Fgfr1op2, FGFR1 oncogene partner 2 homolog, Rattus norvegicus [Q6TA25]

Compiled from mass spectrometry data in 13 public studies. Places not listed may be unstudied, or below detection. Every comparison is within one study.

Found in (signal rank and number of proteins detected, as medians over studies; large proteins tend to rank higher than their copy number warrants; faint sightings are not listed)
- hippocampus | no. 2300 of 8500 (2 studies, 450 to 4100)
- spinal cord | no. 3400 of 6200 (3 studies, 920 to 4200)
- frontal cortex | no. 3500 of 6700 (1 study)
- cardiomyocytes | no. 2800 of 4000 (1 study)
- NR8383 cells | no. 3400 of 6000 (1 study)
- neurointermediate lobe of pituitary | no. 4000 of 7400 (2 studies, 3700 to 4300)
- heart | no. 3800 of 6500 (2 studies, 3600 to 3900)
- INS-1E cells | no. 7000 of 10000 (1 study)